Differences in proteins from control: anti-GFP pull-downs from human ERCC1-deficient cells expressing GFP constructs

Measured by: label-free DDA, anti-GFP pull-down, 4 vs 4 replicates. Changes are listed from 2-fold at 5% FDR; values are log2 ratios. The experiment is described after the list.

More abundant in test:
HSPA4: +11.7, 4/4 agree; AIFM1: +5.5, 4/4 agree; SLC25A1: +4.3, 4/4 agree; BAG2: +4.1, 4/4 agree; HIGD1A/HIGD1C: +4.0, 4/4 agree; SFXN3: +3.6, 4/4 agree; TIMM21: +3.4, 4/4 agree; SLC25A13: +3.4, 4/4 agree; IMMT: +3.2, 4/4 agree; VDAC2: +3.0, 4/4 agree.
DNAJA2: +3.0, 4/4 agree; HSPA1B/HSPA1A: +3.0, 4/4 agree; TUBB4A: +2.9, 3/3 agree; HSPA8: +2.9, 4/4 agree; SLC25A22/SLC25A18: +2.8, 4/4 agree; FAR1: +2.8, 4/4 agree; BSG: +2.7, 4/4 agree; ATAD3A/ATAD3B: +2.7, 4/4 agree; DPM1: +2.7, 4/4 agree; GLUD1/GLUD2: +2.7, 4/4 agree.
FBL: +2.5, 4/4 agree; SLC16A1: +2.5, 4/4 agree; DNAJB11: +2.4, 4/4 agree; SLC25A6: +2.4, 4/4 agree; PCNA: +2.4, 4/4 agree; TIMM23/TIMM23B: +2.3, 4/4 agree; HSPH1: +2.3, 4/4 agree; MT-CO2: +2.3, 4/4 agree; SSR4: +2.2, 4/4 agree; TMX3: +2.2, 4/4 agree.
NDUFA9: +2.2, 4/4 agree; SLC25A5: +2.2, 4/4 agree; TECR: +2.1, 4/4 agree; SEC61A1/SEC61A2: +2.1, 4/4 agree; TUBB2A: +2.1, 4/4 agree; MYO1C: +2.0, 4/4 agree; AFG3L2: +2.0, 4/4 agree; B4DLN1 (Mitochondrial dicarboxylate carrier): +2.0, 4/4 agree; VPS4A: +2.0, 4/4 agree; SLC2A1: +2.0, 4/4 agree.
MAGEA1: +2.0, 2/2 agree; POLR2B: +2.0, 4/4 agree; PFKL: +1.9, 4/4 agree; RCN2: +1.9, 4/4 agree; DNAJA1: +1.9, 4/4 agree; TIMM50: +1.9, 4/4 agree; MYO1B: +1.9, 4/4 agree; CAD: +1.8, 4/4 agree; ERLIN1: +1.8, 4/4 agree; DNAJB2: +1.8, 4/4 agree.
SLC25A3: +1.8, 4/4 agree; ERCC1: +1.8, 4/4 agree; COQ8B: +1.8, 4/4 agree; VDAC1: +1.8, 4/4 agree; MSH6: +1.8, 4/4 agree; TUBB4B: +1.8, 4/4 agree; UQCR10: +1.7, 4/4 agree; TMEM33: +1.7, 4/4 agree; TUBB6: +1.7, 4/4 agree; MCM7: +1.7, 4/4 agree.
SPTLC1: +1.7, 4/4 agree; HSPBP1: +1.7, 4/4 agree; FADS2: +1.7, 4/4 agree; SCO2: +1.7, 4/4 agree; TUBA3D/TUBA3C/TUBA3E: +1.6, 4/4 agree; TUBB: +1.6, 4/4 agree; TUBB3: +1.5, 4/4 agree; AGK: +1.5, 4/4 agree; NUBP2: +1.5, 4/4 agree; NUP93: +1.5, 4/4 agree.
SLC3A2: +1.4, 4/4 agree; UQCRB: +1.4, 4/4 agree; TUBA1B/TUBA4A: +1.3, 4/4 agree; HACD3: +1.3, 4/4 agree; COX4I1: +1.3, 4/4 agree; XPO1: +1.3, 4/4 agree; BAG3: +1.3, 4/4 agree; SLC1A5: +1.3, 4/4 agree; COX5A: +1.2, 4/4 agree; ALDH1B1: +1.2, 4/4 agree.
ATP2A2/ATP2A1: +1.2, 4/4 agree; OCIAD2: +1.2, 4/4 agree; GCN1: +1.2, 4/4 agree; SSR3: +1.2, 3/3 agree; NOP58: +1.2, 4/4 agree; UMPS: +1.2, 4/4 agree; FAS: +1.1, 4/4 agree; AAR2: +1.1, 4/4 agree; SLC7A5: +1.1, 4/4 agree; ILVBL: +1.1, 4/4 agree.
PFKP: +1.1, 4/4 agree; ATP5F1C: +1.1, 4/4 agree; ERAL1: +1.1, 4/4 agree; LTN1: +1.0, 4/4 agree; ATP1A1: +1.0, 4/4 agree.

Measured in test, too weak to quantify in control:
DNAJA3: 4/4 replicates; TOMM40: 4/4 replicates.

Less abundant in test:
SLX4IP: -2.2, 4/4 agree; SLX4: -1.9, 4/4 agree; ERCC4: -1.8, 4/4 agree; MACROH2A1: -1.8, 4/4 agree; ST13/ST13P5/ST13P4: -1.7, 4/4 agree; STIP1: -1.7, 4/4 agree; RPS9: -1.6, 4/4 agree; RPS19: -1.3, 4/4 agree; RPS3: -1.1, 4/4 agree; RPS25: -1.1, 4/4 agree.

The comparison: ERCC1 R156W vs wild-type ERCC1 pull-down, after UV. ERCC1-XPF cuts DNA on one side of a lesion during nucleotide excision repair, the pathway that removes UV damage, and is brought to the repair complex through ERCC1 binding to XPA. The R156W variant alters a salt bridge just below that XPA-binding pocket. ERCC1-deficient human cells expressing GFP-tagged wild-type or R156W ERCC1 were irradiated with 20 J/m2 UV and harvested 1 h later, and anti-GFP captures were compared by label-free mass spectrometry.

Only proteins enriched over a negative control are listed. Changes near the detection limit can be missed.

As without UV, the mutant bait recovers less XPF, SLX4 and SLX4IP and more chaperones, led by HSPA4, BAG2, HSP70 proteins and DNAJ co-chaperones. Mitochondrial membrane proteins (SLC25 carriers, VDAC2, TIMM21, TIMM23, TOMM40, MIC60) are also raised, probably nonspecific association of a misfolded fusion. The co-chaperones STIP1 and ST13 and several small ribosomal subunit proteins are instead lower with the mutant.